Transcription initiation factor IIA subunit 1 (Gtf2a1) in Rattus norvegicus

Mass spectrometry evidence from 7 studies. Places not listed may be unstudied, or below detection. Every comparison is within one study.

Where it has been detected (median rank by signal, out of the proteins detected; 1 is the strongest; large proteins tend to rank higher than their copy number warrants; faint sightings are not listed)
- PC12 cells: rank 1200 of 3900 (1 study)
- testis: rank 1800 of 2800 (1 study)
- glomerulus: rank 2900 of 6200 (1 study)
- kidney: rank 3700 of 7600 (2 studies, 3500 to 3900)
- kidney tubules: rank 4000 of 5900 (1 study)
- INS-1E cells: rank 6400 of 10000 (1 study)

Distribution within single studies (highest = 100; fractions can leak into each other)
- fractions of INS-1E cells: cytoplasm 100, nucleus 52, whole 25, membranes 10

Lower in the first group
- angiotumoroids of primary rat breast tumor cells co-cultured with adipose-derived microvascular fragments in low-attachment culture vs spheroids of rat adipose-derived microvascular fragments grown in low-attachment culture | angiotumoroid (tumor cells plus microvascular fragments) vs microvascular fragment spheroid | 1.8x (n=4)

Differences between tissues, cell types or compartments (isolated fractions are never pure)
- Rattus norvegicus INS-1E cells | cytoplasm vs total lysate | 2.9x higher (n=3)
- Rattus norvegicus INS-1E cells | nucleus vs total lysate | 1.7x higher (n=3)